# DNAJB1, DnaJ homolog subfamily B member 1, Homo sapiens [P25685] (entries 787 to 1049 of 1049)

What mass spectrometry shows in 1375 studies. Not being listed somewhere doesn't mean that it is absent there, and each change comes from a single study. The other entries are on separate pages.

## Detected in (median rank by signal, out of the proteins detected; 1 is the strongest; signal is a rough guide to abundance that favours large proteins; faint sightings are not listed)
* paraganglioma	#2100 of 3500 (1 study)
* skull bone marrow	#2400 of 4300 (1 study)
* colon submucosa/wall	#2000 of 3000 (1 study)
* circulating osteoprogenitor cells	#1900 of 2900 (1 study)
* olfactory mucosa	#2100 of 3300 (1 study)
* endothelial cells	#2400 of 4300 (1 study)
* kidney tubules	#2600 of 5000 (1 study)
* femoral artery	#2300 of 3600 (1 study)
* right atrium	#2800 of 5200 (2 studies, 2300 to 3200)
* left ventricle	#2900 of 5600 (4 studies, 1200 to 3300)
* right atrial appendage	#2500 of 3900 (1 study)
* low-density neutrophils	#2300 of 3200 (1 study)
* myocardium	#3200 of 6000 (1 study)
* bronchoalveolar lavage fluid	#2900 of 4600 (1 study)
* left atrium	#3100 of 5300 (1 study)
* dentate gyrus	#3000 of 4900 (1 study)
* LGG275 astrocytoma cells	#3200 of 5300 (1 study)
* induced hepatocytes	#3400 of 5900 (1 study)
* interventricular septum	#3400 of 5400 (1 study)
* mammary xenograft tumor (Homo sapiens with Mus musculus)	#4300 of 8100 (1 study)

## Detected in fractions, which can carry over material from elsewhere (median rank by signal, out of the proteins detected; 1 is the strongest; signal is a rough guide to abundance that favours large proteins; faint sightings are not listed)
* K562 cells, NP-40-soluble fraction	#350 of 5400 (1 study)
* NCI-H358 cells in decellularized lung scaffold, extracellular matrix extract (Homo sapiens with Rattus norvegicus)	#300 of 3000 (1 study)
* salivary pellicle, pellicle	#120 of 430 (1 study)
* red blood cells, membranes	#210 of 1100 (1 study)
* U2OS cells, nucleus	#390 of 3100 (1 study)
* apoptotic bodies, extracellular vesicles	#340 of 2200 (1 study)
* 16HBE14o- cells, extracellular vesicles	#250 of 1200 (1 study)
* PANC-1 cells, extracellular vesicles	#400 of 2500 (1 study)
* KE-37 cells, centrosomes	#440 of 3000 (1 study)
* aorta, heparin cation exchange peak	#360 of 1900 (1 study)
* HEK293T cells, extracellular vesicles	#540 of 4200 (1 study)
* C-33 A cells, cytoplasm	#400 of 2300 (1 study)
* HBEC34-KT cells, culture medium	#600 of 5000 (1 study)
* virions (Human betaherpesvirus 5 with Homo sapiens)	#380 of 1800 (1 study)
* HEK293 cells, nucleus	#320 of 1200 (1 study)
* MDA-MB-231 cells, culture medium	#520 of 3000 (1 study)
* WI-26 fibroblasts, culture medium	#420 of 2000 (1 study)
* middle frontal gyrus, membranes	#390 of 1700 (1 study)
* stomach, ultrafiltrate below 10 kDa	#400 of 1700 (1 study)
* OE21 cells, culture medium	#340 of 1200 (1 study)
* MEG-01 cells, secretome	#480 of 2300 (1 study)
* seminal plasma, extracellular vesicles	#480 of 2200 (1 study)
* MCF7 cells, extracellular vesicles	#530 of 2600 (1 study)
* KM12L4a cells, culture medium	#540 of 2700 (1 study)
* MDA-MB-231 cells, nucleus	#700 of 4600 (1 study)
* fibroblasts, cytosol	#810 of 6100 (1 study)
* HEK293T cells, microsomes	#830 of 6400 (1 study)
* pancreatic cancer cell lines, culture medium	#690 of 4100 (1 study)
* HEK293F cells, cytosol	#580 of 2900 (1 study)
* HCT116 cells, cytoplasm	#590 of 3000 (2 studies, 410 to 780)
* fibroblasts, cytosol (Homo sapiens with Murine respirovirus)	#840 of 5900 (1 study)
* Huh7 cells, cytoplasm	#840 of 5700 (1 study)
* HNSCC cell lines, culture medium	#620 of 3000 (1 study)
* MIA PaCa-2 cells, membranes	#540 of 2300 (1 study)
* MIA PaCa-2 cells, culture medium	#580 of 2600 (2 studies, 500 to 660)
* SU-DHL-5 cells, chromatin	#680 of 3400 (1 study)
* MDA-MB-231 cells, membranes	#770 of 4300 (1 study)
* IMR-90 cells, insoluble fraction	#1000 of 7300 (1 study)
* BLaER1 cells, chromatin	#820 of 4800 (1 study)
* naive pluripotent stem cells, chromatin	#930 of 5600 (1 study)
* Expi293F cells, extracellular vesicles	#660 of 2900 (1 study)
* HCT116 cells, membranes	#690 of 3100 (2 studies, 440 to 940)
* H1299 cells, nuclear inclusions	#720 of 3300 (1 study)
* brain white matter, myelin	#860 of 4600 (1 study)
* fetal cortex cerebroids, soluble ECM fraction	#680 of 2800 (1 study)
* brain microvascular endothelial cells, extracellular vesicles	#690 of 2900 (1 study)
* HEK293F cells, cytoplasm	#970 of 5700 (1 study)
* appendix, lysosome-enriched fraction	#600 of 2100 (1 study)
* colorectal cancer cell lines, culture medium	#820 of 4100 (1 study)
* angular gyrus, sarkosyl-insoluble fraction	#1100 of 7500 (1 study)
* Jurkat cells, extracellular vesicles	#840 of 4100 (2 studies, 680 to 990)
* U2OS cells, mitochondria	#610 of 2100 (1 study)
* K562 cells, lysosomal insoluble fraction	#800 of 3600 (1 study)
* lung cancer cell lines, culture medium	#890 of 4100 (1 study)
* HEK293T cells, FUS droplets	#700 of 2400 (1 study)
* HEK293 cells, soluble fraction	#950 of 4300 (1 study)
* angular gyrus, Sarkosyl-soluble fraction	#920 of 4000 (1 study)
* HCT116 cells, nucleus	#810 of 3100 (2 studies, 620 to 1000)
* HEK293F cells, nucleus	#1100 of 5100 (1 study)
* MDA-MB-231 cells, cytosol	#960 of 4200 (1 study)
* PC-3 cells, extracellular vesicles	#910 of 3600 (1 study)
* HEK293 cells, cytosol	#920 of 3500 (1 study)
* virions (Zaire ebolavirus with Homo sapiens)	#900 of 3300 (1 study)
* iPSC-derived cardiac fibroblast matrix, decellularized extracellular matrix	#1200 of 5700 (1 study)
* nasal epithelial cells, mucus	#1000 of 4000 (1 study)
* cancer-associated fibroblasts, culture medium	#1000 of 4100 (1 study)
* bronchial epithelial cells, mucus	#1000 of 4000 (1 study)
* 16HBE14o- cells, microvesicles	#1000 of 3800 (1 study)
* K562 cells, lysosomes	#1000 of 3700 (1 study)
* engineered vascular tissue, ECM-enriched extract (guanidine)	#1500 of 7800 (1 study)
* pancreatic cancer cell lines, cell surface	#1000 of 3600 (1 study)
* fibroblasts, organelles (Homo sapiens with Murine respirovirus)	#1400 of 6700 (1 study)
* IMR-90 cells, soluble fraction	#1500 of 7100 (1 study)
* fibroblasts, organelles	#1500 of 6700 (1 study)
* rhabdomyosarcoma cells, membranes	#1200 of 4500 (1 study)
* cerebral cortex, synaptoneurosomes	#1400 of 5400 (1 study)
* neuroblastoma xenograft, plasma membrane	#1300 of 4400 (1 study)
* LAPC-4 cells, extracellular vesicles	#1500 of 5600 (1 study)
* foreskin fibroblasts, cytoplasm	#1500 of 5900 (1 study)
* HEK293 cells, mitochondria	#1700 of 7000 (2 studies, 1300 to 2000)
* fibroblasts, nucleus	#1900 of 6600 (1 study)
* engineered vascular tissue, soluble extract	#2200 of 8100 (1 study)

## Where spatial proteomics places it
* nucleus	U2OS cells, Flp-In 293 cells, MRC-5 cells, fibroblasts
* cytosol	NCI-H2009 cells, HEK293 cells, SGBS adipocytes, SGBS preadipocytes

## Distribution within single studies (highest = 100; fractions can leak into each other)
* haematopoietic and lymphoid cancer cell lines 100, large intestine cancer cell lines 61, skin cancer cell lines 49, breast cancer cell lines 48, down to pleura cancer cell lines 28
* HCC1937 cells 100, SK-BR-3 cells 92, HCC1954 cells 81, HCC70 cells 80, down to BT-549 cells 53
* HCC1419 cells 100, MDA-MB-157 cells 77, HCC38 cells 74, BT-20 cells 72, down to T47D cells 56
* HCC1937 cells 100, HCC2157 cells 56, MDA-MB-468 cells 55, HCC1599 cells 49, down to BT-549 cells 40
* RKO cells 100, HT-29 cells 45, induced pluripotent stem cells 33
* Caki-2 cells 100, A-498 cells 86, Caki-1 cells 56, ECRF24 cells 53, down to ACHN cells 36
* RS4;11 cells 100, UT-7 cells 82, HEL92.1.7 cells 65, ML-2 cells 60, down to SD-1 cells 29
* KYSE-270 cells 100, COR-L24 cells 66, TT cells 47, SU.86.86 cells 41
* CAL-33 cells 100, Jurkat cells 77, SK-N-AS cells 53, HEK293T cells 43
* HCT116 cells 100, U2OS cells 64, HEK293T cells 44, RPE1 cells 40
* PH5CH hepatocytes 100, Hep3B cells 91, HepG2 cells 88, Huh7 cells 71, down to HLF cells 32
* SK-MEL-147 cells 100, A431 cells 97, SK-MEL-2 cells 91, Jurkat cells 89, down to BLM cells 29
* PH5CM-LTb1 cells 100, PH5CH-LTm cells 91, PH5CH cells 72, Hep3B cells 66, down to HLF cells 23
* GIN8 cells 100, GIN31 cells 83, GIN28 cells 50, astrocytes 43
* GIN8 cells membranes 100, GIN31 cells membranes 89, astrocytes membranes 55, GIN28 cells membranes 36
* PANC-1 cells 100, PANC-1 and stellate cell co-culture 85, pancreatic stellate cells 29
* OVSAHO cells 100, CaOV3 cells 47, IGROV1 cells 45, ES-2 cells 36, down to KURAMOCHI cells 24
* MDA-MB-231 cells 100, MCF10A cells 70, BT-549 cells 48
* fractions of HEK293T cells: whole 100, microsomes 78, REEP5-positive ER membrane vesicles 55
* fractions of HEK293T cells: whole 100, microsomes 71, SEC61b-positive ER membrane vesicles 57
* fractions of MDA-MB-231 cells: small extracellular vesicles 100, blebbisomes 76, motile vesicles 56, large extracellular vesicles 33

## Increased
* riboflavin-deficient vs 1 µM riboflavin medium, 96 h, in human A375 melanoma cells: 1.6-fold (n=5)
* NS1 G184R vs NS1 G184 virus (F103/M106 background), in human A549 cells: 3.7-fold (n=6)
* NS1 G184R vs NS1 G184 virus (dsRNA-binding mutant, F103/M106 background), in human A549 cells: 3.9-fold (n=6)
* adrenocortical tumour vs normal adrenal tissue, in adrenal gland tissue from children: 1.9-fold (n=32)
* 5 µM CdCl2 (24 h) vs untreated, in human BEAS-2B bronchial epithelial cells: 3.6-fold (n=6)
* triple-negative breast tumor vs matched adjacent non-tumor tissue, in surgically resected breast tissue from patients with triple-negative breast cancer: 1.5-fold (n=9)
* SARS-CoV-2 infection (24 h) vs mock, in human Calu-3 cells: 1.6-fold (n=3)
* cortical organoids (IDMA medium) vs undifferentiated iPSCs, in 10-week cortical organoids differentiated from human induced pluripotent stem cells vs human induced pluripotent stem cells (UCLiOO017-A-1 line): 1.9-fold (n=3)
* cortical organoids (BrainPhys medium) vs undifferentiated iPSCs, in 10-week cortical organoids differentiated from human induced pluripotent stem cells vs human induced pluripotent stem cells (UCLiOO017-A-1 line): 2-fold (n=3)
* 17-AAG vs DMSO, in wild-type cells, in human cultured cell line: 2-fold (n=3)
* 17-AAG vs DMSO, in CHIP knockout cells, in human cultured cell line: 2.1-fold (n=3)
* covalent PIN1 inhibitor CL41 vs DMSO, in cultured human cells: 1.3-fold (n=2)
* neoplastic parenchyma vs histologically healthy acinar parenchyma, in microdissected parenchymal regions of pancreas from pancreatic ductal adenocarcinoma patients: 1.7-fold (n=9)
* GFP-nb-killswitch vs GFP-nb alone, in nucleoli isolated from GFP-NPM1 knock-in human HCT-116 cells expressing GFP nanobody: 2.7-fold (n=4)
* auxin-induced UPF1 depletion (15 h) vs DMSO, in human HCT116 cells with auxin-inducible degron-tagged UPF1: 1.6-fold (n=5)
* auxin-induced UPF1 depletion (24 h) vs DMSO, in human HCT116 cells with auxin-inducible degron-tagged UPF1: 1.8-fold (n=4)
* heat shock vs control, in crude chromatin fraction of human HEK293 cells: 3.5-fold (n=3)
* heat shock followed by recovery vs control, in crude chromatin fraction of human HEK293 cells: 6.7-fold (n=3)
* Httex1 72Q vs Httex1 16Q, in urea-soluble insoluble fraction of human HEK293 cells transfected with huntingtin exon 1 constructs: 38-fold (n=3)
* Httex1 72Q-GFP vs GFP alone, in urea-soluble insoluble fraction of human HEK293 cells transfected with huntingtin exon 1 constructs: 120-fold (n=3)
* MG132 vs untreated, in wild type, in mitochondria isolated from human HEK293 cells: 2.2-fold (n=3)
* chronic heat stress 39 °C for 1 day vs 37 °C, wild type, in human HEK293T cells: 2.1-fold (n=3)
* chronic heat stress 39 °C for 4 days vs 37 °C, wild type, in human HEK293T cells: 1.6-fold (n=3)
* chronic heat stress 39 °C for 1 day vs 37 °C, Hsp90α knockout, in human HEK293T cells: 1.9-fold (n=3)
* chronic heat stress 39 °C for 4 days vs 37 °C, Hsp90α knockout, in human HEK293T cells: 2.3-fold (n=3)
* MG132 vs DMSO in complete medium, in human HEK293T cells: 2.6-fold (n=4)
* MG132 vs DMSO in cysteine-free medium, in human HEK293T cells: 4.1-fold (n=4)
* MARCHF6 knockout vs non-targeting control, in human HEK293T cells: 1.4-fold (n=3)
* day 11 vs day 7 of culture, in human hematopoietic stem cells cultured ex vivo: 1.7-fold (n=4)
* HCMV infection (72 h) vs mock, in ZAP knockout cells, in human HFF-1 foreskin fibroblasts: 1.8-fold (n=4)
* elesclomol with CuCl2 vs vehicle (DMSO), in human HT-1080 fibrosarcoma cells: 6-fold (n=3)
* BSO vs untreated, in PSTK knockout cells, in human HT-1080 cells: 1.7-fold (n=5)
* poliovirus (4 h) vs mock, in polysomes isolated from human Huh7 cells: 6.8-fold (n=3)
* dengue virus 2 infection vs mock, in empty-vector control cells, in human Huh7.5 hepatoma cells transduced with lentivirus: 1.6-fold (n=5)
* day 7 vs day 0 of differentiation, in human imBMEP-A immortalized bone marrow erythroid progenitor cells: 2.6-fold (n=8)
* DMAG-17 (3 days) vs untreated, in proliferative early-passage human IMR90 lung fibroblasts: 2.2-fold (n=3)
* day 15 vs day 9 of differentiation, in human iPSC-derived NGN2-induced glial-free excitatory neurons (igNeurons) differentiated from iPSCs: 1.5-fold (n=3)
* day 17 of differentiation vs day 0, in human induced pluripotent stem cells differentiated into keratinocytes in culture: 2.3-fold (n=5)
* day 3 vs day 0 of doxycycline-induced NGN3 differentiation, in human NGN3-inducible iPSC-derived neurons (NGN3m line) differentiated in culture: 1.6-fold (n=3)
* C646 (20 µM) vs DMSO, in human Jurkat T cells: 2.7-fold (n=3)
* PUM2 siRNA vs non-targeting siRNA, in human KGN granulosa tumor cells: 1.7-fold (n=3)
* chromophobe renal cell carcinoma tumour vs adjacent healthy kidney tissue, in adjacent non-tumour kidney tissue from patients with chromophobe renal cell carcinoma: 2.2-fold (n=10)
* squamous cell carcinoma vs adenocarcinoma, in early-stage non-small cell lung cancer tumours: 1.4-fold (n=32)
* squamous cell carcinoma vs adenocarcinoma, in primary non-small cell lung tumours from patients: 1.8-fold (n=24)
* FGF2 (24 h) vs control, in human MCF-7 breast cancer cells: 1.6-fold (n=3)
* CPYPP (10 µM, 24 h) vs untreated, in human MDA-MB-435 cells: 13-fold (n=2)
* day 21 neural stem cells vs day 0 iPSCs, in 3D neural stem cell spheroids derived from human SBAD2 iPSCs by neural induction vs human SBAD2 induced pluripotent stem cells: 1.6-fold (n=5)
* 3 nM carfilzomib (16 h) vs DMSO, in human OPM2 multiple myeloma cells: 1.8-fold (n=3)
* acinar cell carcinoma vs normal, in formalin-fixed paraffin-embedded pancreas tissue from people: 2.2-fold (n=9)
* pancreatoblastoma vs normal, in formalin-fixed paraffin-embedded pancreas tissue from people: 1.9-fold (n=9)
* pancreatic ductal adenocarcinoma vs normal, in formalin-fixed paraffin-embedded pancreas tissue from people: 1.9-fold (n=9)
* 5 uM brequinar (7 days) vs DMSO, in human PaTu-8902 pancreatic cancer cells: 1.3-fold (n=3)
* cisplatin-induced drug-resistant cells vs parental, in single human PC3 prostate cancer cells: 6.9-fold (n=72)
* VZV infection (48 h) vs uninfected, in human SK-N-BE2 neuroblastoma cells: 1.8-fold (n=12)
* periprosthetic joint infection vs non-infectious arthroplasty failure, in sonicate fluid from arthroplasty components removed at revision surgery from people: 1.8-fold (n=24)
* reconditioning with whole blood vs decellularized, in tissue-engineered human veins: 1.6-fold (n=15)

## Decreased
* 6 Gy irradiation (48 h) vs untreated, in PBRM1 knockout cells, in human 1BR3-hTERT immortalized fibroblasts: 1.6-fold (n=2)
* 22Rv1 prostate cancer cells vs benign RWPE-1 cells, both in MEM, in human 22Rv1 prostate cancer cells vs human RWPE-1 benign prostate epithelial cells: 2.8-fold (n=3)
* TGF-β1 (2 ng/ml, days 7-13) vs untreated, both at day 13, in primary human alveolar type 2 epithelial cells cultured in decellularized human lung slices (newly synthesized proteins): 2.1-fold (n=4)
* osteogenic induction for 14 days vs growth medium (day 0), mock control cells, in human ASC/TERT1 adipose-derived mesenchymal stem cells carrying an empty vector: 1.5-fold (n=3)
* EBV infection (4 days) vs uninfected, in primary B cells isolated from human peripheral blood and cultured: 1.7-fold (n=3)
* EBV infection (7 days) vs uninfected, in primary B cells isolated from human peripheral blood and cultured: 1.8-fold (n=3)
* EBV infection (14 days) vs uninfected, in primary B cells isolated from human peripheral blood and cultured: 1.7-fold (n=3)
* EBV infection (28 days) vs uninfected, in primary B cells isolated from human peripheral blood and cultured: 1.9-fold (n=3)
* bone marrow (immature) reticulocytes vs circulating reticulocytes, in human bone marrow reticulocytes vs human circulating reticulocytes isolated from peripheral blood: 1.6-fold (n=4)
* 30 days of differentiation vs undifferentiated stem cells, in human neocortex-derived neuroepithelial stem cell cultures: 1.6-fold (n=3)
* 60 days of differentiation vs undifferentiated stem cells, in human neocortex-derived neuroepithelial stem cell cultures: 2.1-fold (n=3)
* 90 days of differentiation vs undifferentiated stem cells, in human neocortex-derived neuroepithelial stem cell cultures: 2.3-fold (n=3)
* 120 days of differentiation vs undifferentiated stem cells, in human neocortex-derived neuroepithelial stem cell cultures: 1.7-fold (n=2)
* Barrett's esophagus vs normal esophagus, in esophageal biopsies from humans: 4-fold (n=5)
* gefitinib-resistant HCC827/GR vs parental HCC827, in human HCC827 lung adenocarcinoma cells: 1.9-fold (n=3)
* day 12 of hepatogenic differentiation vs day 0 undifferentiated, in human induced pluripotent stem cells undergoing hepatogenic differentiation: 1.6-fold (n=4)
* day 12 of HC3X differentiation vs day 0 undifferentiated, in human induced pluripotent stem cells undergoing hepatogenic differentiation: 1.8-fold (n=4)
* day 20 of HC3X differentiation vs day 0 undifferentiated, in human induced pluripotent stem cells undergoing hepatogenic differentiation: 1.9-fold (n=4)
* Ngn2-induced neurons (18 days) vs hiPSCs, in human hiPSC-derived Ngn2-induced neurons vs human hiPSCs: 1.8-fold (n=2)
* 9 days of differentiation vs undifferentiated iPSCs, in human iPSC-derived NGN2-induced glial-free excitatory neurons (igNeurons) differentiated from iPSCs: 3.5-fold (n=3)
* day 60 vs day 5 of maturation, wild type, in human iPSC-derived cardiomyocytes: 2.4-fold (n=3)
* day 60 vs day 5 of maturation, cTnC D65A mutant, in human iPSC-derived cardiomyocytes: 1.7-fold (n=3)
* day 7 of neuronal differentiation vs undifferentiated iPSCs, in human KOLF2.1J iPSCs differentiated into neurons in culture: 1.8-fold (n=5)
* day 5 vs day 3 of doxycycline-induced NGN3 differentiation, in human NGN3-inducible iPSC-derived neurons (NGN3m line) differentiated in culture: 1.7-fold (n=3)
* day 11 of differentiation vs day 0 iPSCs, in human Ff-I01 iPSCs differentiated into hepatocyte-like cells in 2D culture: 1.7-fold (n=3)
* day 13 of differentiation vs day 0 iPSCs, in human Ff-I01 iPSCs differentiated into hepatocyte-like cells in 2D culture: 2.5-fold (n=3)
* day 17 of differentiation vs day 0 iPSCs, in human Ff-I01 iPSCs differentiated into hepatocyte-like cells in 2D culture: 4.4-fold (n=2)
* day 21 of differentiation vs day 0 iPSCs, in human Ff-I01 iPSCs differentiated into hepatocyte-like cells in 2D culture: 1.8-fold (n=3)
* differentiation day 1 (24 h) vs proliferating myoblasts (day -1), in immortalized human KM155C25 skeletal muscle satellite cells: 1.3-fold (n=3)
* differentiation day 2 (48 h) vs proliferating myoblasts (day -1), in immortalized human KM155C25 skeletal muscle satellite cells: 1.6-fold (n=3)
* differentiation day 3 (72 h) vs proliferating myoblasts (day -1), in immortalized human KM155C25 skeletal muscle satellite cells: 1.9-fold (n=3)
* differentiation day 4 (96 h) vs proliferating myoblasts (day -1), in immortalized human KM155C25 skeletal muscle satellite cells: 2.1-fold (n=3)
* LNCaP prostate cancer cells vs benign RWPE-1 cells, both in MEM, in human LNCaP prostate cancer cells vs human RWPE-1 benign prostate epithelial cells: 2.6-fold (n=3)
* fibrotic honeycomb airways vs non-fibrotic control airways, in airway cells laser-microdissected from human lung tissue sections: 1.5-fold (n=6)
* 100 nM crenolanib vs DMSO control, in extracellular vesicles secreted by human MOLM-14 acute myeloid leukemia cells: 1.4-fold (n=3)
* 10 nM crenolanib plus 50 nM HPI-1 vs DMSO control, in extracellular vesicles secreted by human MOLM-14 acute myeloid leukemia cells: 1.4-fold (n=3)
* M1 polarization (LPS + IFN-gamma) vs M2 polarization (IL-4 + IL-13), in in vitro polarized macrophages derived from blood monocytes of healthy donors: 1.9-fold (n=3)
* RMC-7977 (168 h) vs DMSO, in human PANC-1 pancreatic cancer cells: 1.6-fold (n=3)
* PC3 prostate cancer cells vs benign RWPE-1 cells, both in MEM, in human PC3 prostate cancer cells vs human RWPE-1 benign prostate epithelial cells: 1.5-fold (n=3)
* late-stage vs early-stage model, in bioprinted 3D vascularized placenta barrier tissue models made from primary human trophoblasts and stroma cells: 2-fold (n=3)
* KSFM vs MEM culture medium in RWPE-1 cells, in human RWPE-1 benign prostate epithelial cells: 1.6-fold (n=3)
* 2 days after wounding vs 1 day after wounding, in full-thickness skin biopsies from leg wounds of healthy older adults: 1.3-fold (n=14)
* 7 days after wounding vs 1 day after wounding, in full-thickness skin biopsies from leg wounds of healthy older adults: 1.3-fold (n=14)
* abrocitinib 4 weeks vs before treatment, lesional skin, in skin tape strips from adults with moderate-to-severe atopic dermatitis, abrocitinib arm: 1.7-fold (n=11)
* FB23-2 (8 µM, 24 h) vs DMSO, in patient-derived SU-DIPGXIII diffuse midline glioma cells: 1.8-fold (n=3)
* TNF plus cycloheximide (24 h) vs before treatment, in culture supernatant of human THP-1 cells: 1.8-fold (n=4)

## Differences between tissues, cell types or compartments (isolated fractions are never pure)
* embryonal carcinoma cells vs foreskin fibroblasts, in Homo sapiens: 1.7-fold higher (n=3)
* primary adipocytes vs stromal vascular fraction, in Homo sapiens: 1.8-fold higher (n=7)
* heparin cation exchange peak vs protein extract, in guanidine-HCl extracts of thoracic aortic aneurysm tissue from patients: 10-fold higher (n=4)
* density fraction 4 (endo-lysosomal-enriched EVs) vs fraction 1 (plasma membrane-enriched EVs), in extracellular vesicles isolated by density gradient from postmortem brain tissue of individuals with Alzheimer's disease: 2.1-fold higher (n=8)
* nucleus vs cytosol, resting cells, in Homo sapiens CD4+ T cells: 2.5-fold lower (n=3)
* membrane/organelle fraction vs cytosol, resting cells, in Homo sapiens CD4+ T cells: 1.7-fold lower (n=3)
* isolated cerebral vessels vs bulk cortical tissue, in cortical brain tissue of healthy adult humans: 2.4-fold lower (n=4)
* nucleus vs cytoplasm in mock-infected cells, in Homo sapiens cultured cells: 3.5-fold lower (n=4)
* cultured fibroblasts vs cultured keratinocytes, in Homo sapiens: 1.9-fold lower (n=5)
* nuclear vs cytoplasmic fraction, mock-infected, in Homo sapiens foreskin fibroblasts: 2.4-fold lower (n=3)
* immortalized HCMEC/D3 cells vs primary HBMVEC, in Homo sapiens: 1.5-fold higher (n=3)
* microsomes vs cell lysate, in human HEK293T cells expressing cleavable epitope-tagged REEP5: 1.3-fold lower (n=3)
* microsomes vs cell lysate, in human HEK293T cells expressing cleavable epitope-tagged SEC61b: 1.4-fold lower (n=3)
* HLE cells vs PH5CH hepatocytes, in Homo sapiens: 2.9-fold lower (n=3)
* HT-29 cells vs iPSCs, in Homo sapiens: 1.4-fold higher (n=3)
* KURAMOCHI vs OVSAHO cells, in Homo sapiens: 4.2-fold lower (n=6)
* KURAMOCHI vs CAOV3 cells, in Homo sapiens: 2-fold lower (n=6)
* MoVes vs small EVs, in extracellular vesicles from human MDA-MB-231 breast cancer cells: 1.7-fold lower (n=3)
* monocytes vs CD8+ T cells, in Homo sapiens: 1.8-fold lower (n=4)
* hSYN1::dTomato+ neurons vs SOX2::EGFP+ progenitors at day 40, in Homo sapiens: 1.5-fold lower (n=3)
* hSYN1::dTomato+ neurons vs SOX2::EGFP+ progenitors at day 60, in Homo sapiens: 1.5-fold lower (n=3)
* ductal organoids vs exocrine tissue, in Homo sapiens: 3.9-fold higher (n=2)
* stroma vs tumor epithelium, in Homo sapiens: 2.8-fold lower (n=15)
* PC3 vs 22RV1 cells, both vehicle controls in full medium, in Homo sapiens: 1.8-fold higher (n=2)
* RKO cells vs iPSCs, in Homo sapiens: 3-fold higher (n=3)
* small extracellular vesicles vs cell lysate, in human SW620 colorectal cancer cells: 1.6-fold lower (n=3)

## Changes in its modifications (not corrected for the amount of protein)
* K195 acetylation (P25685): KANSL2 knockout vs wild type, in human JJN3 multiple myeloma cells: 1.4-fold higher (n=4)
* K21 acetylation (P25685): HDAC3 knockout with catalytically inactive HDAC3 vs wild type, in human HAP1 cells: 1.4-fold lower (n=3)
* S149 phosphorylation (P25685): vvDD-IL2 vaccinia virus infection vs mock, in human PANC-1 pancreatic carcinoma cells: 2.4-fold higher (n=4)
* S149 phosphorylation (P25685): DYRK1A(WT)-SFB overexpression vs parental, in human RPE-1 retinal pigment epithelial cells: 2.3-fold lower (n=4)
* S149 phosphorylation (P25685): kinase-dead DYRK1A(K188R)-SFB vs wild-type DYRK1A-SFB overexpression, in human RPE-1 retinal pigment epithelial cells: 2.1-fold higher (n=4)
* S151 phosphorylation (P25685): 30 min anti-IgM stimulation vs unstimulated, both with DMSO solvent, in human BL-2 Burkitt lymphoma cells: 1.8-fold higher (n=2)
* S151 phosphorylation (P25685): vvDD-IL2 vaccinia virus infection vs mock, in human PANC-1 pancreatic carcinoma cells: 2-fold higher (n=4)
* S16 phosphorylation (P25685): 18 nM carfilzomib (24 h) vs DMSO, in human MM.1S multiple myeloma cells: 15-fold higher (n=3)
* Y176 phosphorylation (P25685): 30 min anti-IgM stimulation vs unstimulated, both with DMSO solvent, in human BL-2 Burkitt lymphoma cells: 1.5-fold higher (n=2)
* Y176 phosphorylation (P25685): regorafenib, selumetinib, vemurafenib and GDC-0994 combination vs vehicle, in human SW620 colorectal carcinoma cells: 2.7-fold lower (n=2)